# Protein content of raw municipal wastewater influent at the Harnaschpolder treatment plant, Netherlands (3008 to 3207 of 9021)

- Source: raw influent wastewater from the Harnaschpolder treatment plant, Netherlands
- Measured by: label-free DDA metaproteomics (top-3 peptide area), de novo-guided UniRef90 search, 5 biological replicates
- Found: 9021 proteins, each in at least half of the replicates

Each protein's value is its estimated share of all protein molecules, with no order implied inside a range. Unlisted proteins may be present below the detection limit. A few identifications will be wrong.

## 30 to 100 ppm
A0A099BTQ3 (Chaperone protein DnaK); A0A143YJR8 (Small ribosomal subunit protein bS6); A0A1I5P1X9 (Acetyl-CoA acetyltransferase); A0A1V2M519 (Phosphoglycerate kinase); A0A1Y3CJJ8 (Large ribosomal subunit protein uL3); A0A241V3P0 (Uncharacterized protein); A0A2E6IKL3 (Glutamate dehydrogenase); A0A2Z2LMI5 (Big-1 domain-containing protein); A0A349QRI9 (Phosphoenolpyruvate carboxykinase (ATP)); A0A349ZXV4 (30S ribosomal protein S3); A0A353Y8I4 (Ketol-acid reductoisomerase (NADP(+))); A0A3B9D4S4 (Flagellin); A0A3D1P2B0 (Large ribosomal subunit protein uL1); A0A3S0DD15 (Glutamine synthetase); A0A417XJG1 (Large ribosomal subunit protein uL4); A0A494TAL1 (Histidinol dehydrogenase); A0A5B7UEY8 (DNA-directed RNA polymerase subunit alpha); A0A5C7SU12 (60 kDa chaperonin); A0A5C7ZHT2 (Ketol-acid reductoisomerase (NADP(+))); A0A5C8BUT5 (Small ribosomal subunit protein uS8); A0A6P1IHL3 (Porin); A0A7Y8PUS5 (Type IV pilus secretin PilQ family protein); A0A812XZL8 (Small ribosomal subunit protein uS3c); A0A8C2NHL8 (Alpha-lactalbumin) from Capra hircus.
A0A927U8G2 (Theronine dehydrogenase); A0A970UJJ9 (Pyruvate:ferredoxin oxidoreductase); A0A974YWT2 (Polyribonucleotide nucleotidyltransferase); A0A9D9LK24 (Large ribosomal subunit protein uL1); A0A9D9VZZ9 (Phosphoenolpyruvate carboxykinase (ATP)); A0A9J9FYE2 (Fimbrial protein pilin); A0AAE5LC98 (Uncharacterized protein); aceB (Malate synthase) from Azoarcus sp.; ackA (Acetate kinase) from Aeromonas hydrophila; ACRYA_0279 ((3S)-malyl-CoA thioesterase) from Aliarcobacter cryaerophilus; ahpC (Alkyl hydroperoxide reductase C) from Azotobacter vinelandii; alaS (Alanine--tRNA ligase) from Symbiodinium necroappetens; APX70_06080 (Ribosomal protein S7) from Pseudomonas syringae; atpA (ATP synthase subunit alpha) from Porcincola intestinalis; atpA1 (ATP synthase subunit alpha) from Zoogloea ramigera; BETA1 (Conglutin beta 1) from Lupinus angustifolius; BHV80_00850 (Biopolymer transport protein) from Phocaeicola vulgatus; bioB (Biotin synthase) from Arcobacter caeni; BvMPK_0814 (DUF4988 domain-containing protein) from Phocaeicola vulgatus; C7H73_14225 (Type IV pilus biogenesis and competence protein PilQ) from Pulveribacter suum; C802_00516 (Uncharacterized protein) from Phocaeicola sartorii; CBP36_12840 (Phosphate-binding protein PstS) from Acidovorax carolinensis; CBP36_15785 (Type IV pilus biogenesis and competence protein PilQ) from Acidovorax carolinensis; CJ670_02605 (Translocation protein TolB) from Aliarcobacter cryaerophilus.
CJ673_02395 (phosphoribosylaminoimidazolesuccinocarboxamide synthase) from Aliarcobacter cryaerophilus; Clocel_0719 (Glyceraldehyde-3-phosphate dehydrogenase) from Clostridium cellulovorans; CRV06_07220 (Acetolactate synthase large subunit) from Halarcobacter anaerophilus; CRV08_12420 (Flagellin) from Halarcobacter ebronensis; DLEC1 (Erythroagglutinating phytohemagglutinin) from Phaseolus vulgaris; DW105_06365 (DUF4988 domain-containing protein) from Phocaeicola vulgatus; DW192_04275 (UPF0145 protein DW192_04275) from Segatella copri; DW193_14730 (DUF4988 domain-containing protein) from Phocaeicola vulgatus; DW216_20620 (DUF4988 domain-containing protein) from Bacteroides uniformis; DW250_10875 (DUF4840 domain-containing protein) from Segatella copri; DWV76_12600 (DUF4840 domain-containing protein) from Segatella copri; DWW27_01420 (DUF4988 domain-containing protein) from Phocaeicola vulgatus; DWW35_15250 (Cell surface protein) from Segatella copri; DWX04_01910 (DUF4988 domain-containing protein) from Phocaeicola vulgatus; DXC61_00165 (Uncharacterized protein) from Segatella copri; E5V828 (RagB/SusD family nutrient uptake outer membrane protein); EFTu (Elongation factor Tu) from Sphingobium boeckii; eno (Enolase) from Streptobacillus moniliformis; eno_1 (phosphopyruvate hydratase) from Raoultella terrigena; ETQ85_09875 (Superoxide dismutase) from Zoogloea oleivorans; EUBELI_20530 (Carbohydrate ABC transporter substrate-binding protein) from Lachnospira eligens; EXZ61_13100 (Branched-chain amino acid ABC transporter substrate-binding protein) from Rhodoferax aquaticus; EXZ61_17335 (Type IV pilus secretin PilQ) from Rhodoferax aquaticus; F3PI90 (Outer membrane protein).
F4BR52 (Large ribosomal subunit protein uL22); F7D59_02035 (DUF4840 domain-containing protein) from Segatella copri; F946_02475 (Phasin domain-containing protein) from Acinetobacter johnsonii; fabD (Malonyl CoA-acyl carrier protein transacylase) from Aliarcobacter cryaerophilus; fbaA (Fructose-bisphosphate aldolase class 2) from Escherichia coli; FHS24_002074 (Uncharacterized protein (DUF2147 family)) from Psychrobacter luti; FJQ89_22605 (Porin) from Janthinobacterium tructae; gap (Glyceraldehyde-3-phosphate dehydrogenase) from Cupriavidus pauculus; gapA (Glyceraldehyde-3-phosphate dehydrogenase) from Citrobacter koseri; GAY17_00345 (DUF4988 domain-containing protein) from Phocaeicola vulgatus; GAY79_09135 (MotA/TolQ/ExbB proton channel family protein) from Phocaeicola vulgatus; gdhA (Glutamate dehydrogenase) from Streptococcus suis; GGR06_002637 (D-3-phosphoglycerate dehydrogenase) from Bacteroides reticulotermitis; glnA (Glutamine synthetase) from Pseudomonas leptonychotis; GLUA2 (11-S seed storage protein plant) from Helianthus annuus; groES (Co-chaperonin GroES) from Bacteroides pyogenes; H0BTV7 (DUF3597 domain-containing protein); H2G017 (Small ribosomal subunit protein uS19); H8Z83_17200 (Tryptophanase) from Dysosmobacter segnis; hisD (Histidinol dehydrogenase) from Arcobacter sp. AZ-2023; HMPREF1058_01731 (DUF4988 domain-containing protein) from Phocaeicola vulgatus; HMPREF1061_01326 (SusC/RagA family TonB-linked outer membrane protein) from Bacteroides caccae; HMPREF9123_0304 (Type IV pilin structural subunit) from Neisseria bacilliformis; infB (Translation initiation factor IF-2) from Aeromonas hydrophila.
JCM15093_659 (D-3-phosphoglycerate dehydrogenase) from Bacteroides graminisolvens; JEQ12_003268 (Fructose-bisphosphate aldolase) from Ovis aries; JEQ12_011724 (Deleted in malignant brain tumors 1 protein) from Ovis aries; L1MT27 (Lysine--tRNA ligase); LALBA (Alpha-lactalbumin) from Homo sapiens; LEGA (Legumin A) from Pisum sativum; LOC105171778 (11S globulin isoform 3) from Sesamum indicum; MG293_019322 (Scavenger receptor cysteine-rich domain-containing protein DMBT1) from Ovis ammon; pgiB (Glucose-6-phosphate isomerase) from Faecalibacterium prausnitzii; pilQ (Type IV pilus biogenesis and competence protein PilQ) from Alicycliphilus denitrificans; ptsP (Phosphoenolpyruvate-protein phosphotransferase) from Trichococcus shcherbakoviae; purL (Phosphoribosylformylglycinamidine synthase subunit PurL) from Aliarcobacter thereius; R6NKY4 (Extracellular solute-binding protein); raiA (Ribosomal subunit interface protein) from Aliarcobacter cryaerophilus; RJG51_08505 (Fumarate hydratase class I) from Arcobacter sp. AZ-2023; RJG54_01535 (Fumarate hydratase class I) from Arcobacter sp. AZ-2023; RJG58_03010 (Fumarate hydratase class I) from Arcobacter sp. AZ-2023; RMQ66_07460 (Fumarate hydratase class I) from Arcobacter sp. AZ-2023; RP29_07290 (Type IV pilus biogenesis and competence protein PilQ) from Acidovorax temperans; RP29_14370 (Porin) from Acidovorax temperans; rplB (Large ribosomal subunit protein uL2) from Trichococcus ilyis; rplE (Large ribosomal subunit protein uL5) from Nonlabens dokdonensis; rplP (Large ribosomal subunit protein uL16) from Verminephrobacter eiseniae; rplR (Large ribosomal subunit protein uL18) from Arcobacter caeni.
rplV (Large ribosomal subunit protein uL22) from Aeromonas hydrophila; rplV (Large ribosomal subunit protein uL22) from Pseudomonas paraeruginosa; rpoA (DNA-directed RNA polymerase subunit alpha) from Elizabethkingia meningoseptica; rpoB (DNA-directed RNA polymerase subunit beta) from Arcobacter cloacae; rpoC (DNA-directed RNA polymerase subunit beta') from Poseidonibacter parvus; rpoC (DNA-directed RNA polymerase subunit beta') from Candidatus Symbiobacter mobilis CR; rpsA (30S ribosomal protein S1) from Trichococcus flocculiformis; rpsC (Small ribosomal subunit protein uS3) from Psychrobacter arcticus; rpsG (Small ribosomal subunit protein uS7) from Pseudomonas syringae; rpsK (Small ribosomal subunit protein uS11) from Aliarcobacter butzleri; rpsM (Small ribosomal subunit protein uS13) from Acinetobacter baylyi; rpsS (Small ribosomal subunit protein uS19) from Tolumonas auensis; RS694_16335 (Secretin) from Rhodoferax saidenbachensis; SAMN02745977_00239 (Alcohol dehydrogenase) from Brachymonas denitrificans; SAMN04489708_11927 (Type IV pilus biogenesis and competence protein PilQ) from Paracidovorax cattleyae; SAMN05428957_11269 (Type IV pilus biogenesis and competence protein PilQ) from Oryzisolibacter propanilivorax; SERPINB14 (Ovalbumin) from Coturnix japonica; ST44_04900 (Racemase) from Prevotella pectinovora; sucD (Succinate--CoA ligase) from Aeromonas cavernicola; TF (Ovotransferrin) from Meleagris gallopavo; Tola_0603 (Pyruvate kinase) from Tolumonas auensis; tsf (Elongation factor Ts) from Desemzia incerta; UniRef100_UPI00112F29AA (cytochrome-c oxidase cbb3-type subunit I); UniRef100_UPI0011DEFF2C (nitrate reductase catalytic subunit NapA).
UniRef100_UPI0011DF66BB (fumarate hydratase); UniRef100_UPI00155DEE35 (hypothetical protein); UniRef100_UPI00189EE463 (PL29 family lyase N-terminal domain-containing protein); UniRef100_UPI001C2401B4 (DUF4988 domain-containing protein); UniRef100_UPI001C38292C (MotA/TolQ/ExbB proton channel family protein); UniRef100_UPI001D069E44 (DUF4988 domain-containing protein); UniRef100_UPI001F3A32DC (hypothetical protein); UniRef100_UPI0022DF8716 (tetratricopeptide repeat protein); UniRef100_UPI0022E2E280 (hypothetical protein); UniRef100_UPI00242F67B5 (phosphopyruvate hydratase); UniRef100_UPI0025A30CFD (MotA/TolQ/ExbB proton channel family protein); UniRef100_UPI0026EA7D07 (tetratricopeptide repeat protein); UniRef100_UPI00295553E8 (outer membrane beta-barrel protein); UniRef100_UPI0029BD25AF (dihydrolipoyllysine-residue acetyltransferase); UniRef90_UPI0000110503; UniRef90_UPI000481D2A3 (type IV pilus secretin PilQ); UniRef90_UPI00048DB2A6 (SusC/RagA family TonB-linked outer membrane protein); UniRef90_UPI00056A7734 (NADP-dependent malic enzyme); UniRef90_UPI000832745C (type IV pilus secretin PilQ); UniRef90_UPI000D1518E5 (cell surface protein); UniRef90_UPI000D200DF3 (cell surface protein); UniRef90_UPI000EF4F07B (NADP-dependent isocitrate dehydrogenase); UniRef90_UPI001310BC69 (TonB-dependent receptor); UniRef90_UPI0013CABE36 (fimbrial protein).
UniRef90_UPI0015569924 (30S ribosomal protein S19); UniRef90_UPI0018AA6E4C (hypothetical protein); UniRef90_UPI001C0F9CF8 (NADH-dependent); UniRef90_UPI001C2DFD4A (deleted in malignant brain tumors 1 protein isoform X2); UniRef90_UPI001C2E1935 (deleted in malignant brain tumors 1 protein isoform X43); UniRef90_UPI001C2E1FE8 (deleted in malignant brain tumors 1 protein isoform X47); UniRef90_UPI001C2E6B96 (deleted in malignant brain tumors 1 protein isoform X48); UniRef90_UPI001C2EA359 (deleted in malignant brain tumors 1 protein isoform X17); UniRef90_UPI001C2ED164 (deleted in malignant brain tumors 1 protein isoform X41); UniRef90_UPI001C2F01D2 (deleted in malignant brain tumors 1 protein isoform X42); UniRef90_UPI001CF837C3 (type IV pilus secretin PilQ); UniRef90_UPI001EDF20C2 (trigger factor); UniRef90_UPI001F405CD7 (30S ribosomal protein S3); UniRef90_UPI0022B99AED (AMIN domain-containing protein); UniRef90_UPI00244C016E (porin); UniRef90_UPI00265E7A54 (S-layer homology domain-containing protein); UniRef90_UPI002730BB18 (50S ribosomal protein L22); UniRef90_UPI0027D2B47D (EF-Tu/IF-2/RF-3 family GTPase); UniRef90_UPI0027E24E2D (RagB/SusD family nutrient uptake outer membrane protein); UniRef90_UPI00286A5193 (type IV pilus secretin PilQ); UniRef90_UPI0028ABB566 (cold-shock protein); UniRef90_UPI002952633A (deleted in malignant brain tumors 1 protein isoform X8); UniRef90_UPI0029526353 (deleted in malignant brain tumors 1 protein isoform X36); UniRef90_UPI0029526423 (deleted in malignant brain tumors 1 protein isoform X31).
UniRef90_UPI0029526512 (deleted in malignant brain tumors 1 protein isoform X33); UniRef90_UPI002952697D (deleted in malignant brain tumors 1 protein isoform X34); UniRef90_UPI0029526C29 (deleted in malignant brain tumors 1 protein isoform X18); UniRef90_UPI0029528090 (deleted in malignant brain tumors 1 protein isoform X7); UniRef90_UPI0029528137 (deleted in malignant brain tumors 1 protein isoform X35); UniRef90_UPI002AAB33C9 (TonB-dependent receptor); UniRef90_UPI002B24CD8A (flagellin); UniRef90_UPI002FF33786 (DUF4840 domain-containing protein).